## Bacteroides thetaiotaomicron gcvP – Glycine dehydrogenase (decarboxylating)

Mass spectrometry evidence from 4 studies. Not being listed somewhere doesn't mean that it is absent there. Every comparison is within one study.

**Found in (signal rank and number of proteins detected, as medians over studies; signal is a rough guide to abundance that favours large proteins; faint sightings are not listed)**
- cultured cells: no. 520 of 1900 (4 studies, 61 to 940)
- cultured cells (Bacteroides thetaiotaomicron with Agathobacter rectalis): no. 580 of 2000 (1 study)

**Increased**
- Bacteroides thetaiotaomicron VPI-5482 cultures in minimal medium; mucin vs glucose as sole carbon source: 1.9x (n=3)

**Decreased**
- whole cells of Bacteroides thetaiotaomicron VPI-5482; BT1221 (G6PDH) deletion vs wild type: 1.6x (n=6)